QSOX1 (Sulfhydryl oxidase) in Sus scrofa [F1S682]

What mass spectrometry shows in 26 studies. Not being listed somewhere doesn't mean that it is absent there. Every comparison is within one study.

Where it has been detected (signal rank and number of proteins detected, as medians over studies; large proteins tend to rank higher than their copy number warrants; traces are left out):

pituitary gland  rank 140 of 6400 (1 study)
blood plasma  rank 100 of 1000 (1 study)
cerebrospinal fluid  rank 180 of 740 (1 study)
blood serum  rank 120 of 320 (1 study)
artery  rank 360 of 2100 (1 study)
breast  rank 560 of 2200 (1 study)
lung  rank 890 of 2800 (2 studies, 550 to 1200)
stomach pylorus  rank 1000 of 3000 (1 study)
small intestine submucosa  rank 700 of 1300 (1 study)
lung  rank 1500 of 6100 (1 study)
vocal fold  rank 840 of 1600 (1 study)
IPEC-J2 cells  rank 1100 of 2000 (1 study)
lung upper lobe  rank 1300 of 2900 (1 study)
stomach fundus  rank 1200 of 2400 (1 study)
ileum  rank 1400 of 3300 (1 study)
IPEC-J2 cells (Sus scrofa with Salmonella enterica)  rank 1100 of 2100 (1 study)
pancreas  rank 2000 of 6500 (2 studies, 1600 to 2300)
lung lower lobe  rank 1500 of 3200 (1 study)
right atrium  rank 1900 of 5200 (1 study)
endometrium  rank 1900 of 5100 (1 study)
proximal colon  rank 1600 of 3500 (1 study)
heart  rank 1400 of 2400 (1 study)
jejunum  rank 1700 of 3500 (1 study)
granulosa cells  rank 1800 of 3700 (2 studies)
left atrium  rank 2100 of 5200 (1 study)
left ventricle  rank 2200 of 5000 (1 study)
duodenum  rank 1900 of 3500 (1 study)
anterior pituitary cells  rank 2600 of 6400 (1 study)
right ventricle  rank 2400 of 5000 (1 study)
distal colon  rank 2100 of 3200 (1 study)
heart left ventricle  rank 2200 of 3500 (1 study)
cecum  rank 2400 of 3500 (1 study)
liver  rank 3000 of 5600 (1 study)
pancreatic ductal organoids  rank 5600 of 8300 (1 study)

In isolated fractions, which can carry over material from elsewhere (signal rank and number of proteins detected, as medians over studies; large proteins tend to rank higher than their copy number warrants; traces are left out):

blood plasma, depleted of abundant proteins  rank 74 of 1100 (1 study)
blood serum, depleted of abundant proteins  rank 61 of 390 (1 study)
seminal plasma, extracellular vesicles  rank 500 of 1800 (1 study)

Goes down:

blood plasma of female Yorkshire pigs depleted of abundant proteins, 36 h into the experiment | abdominal sepsis with early APRV vs sham laparotomy | 1.7x (n=4)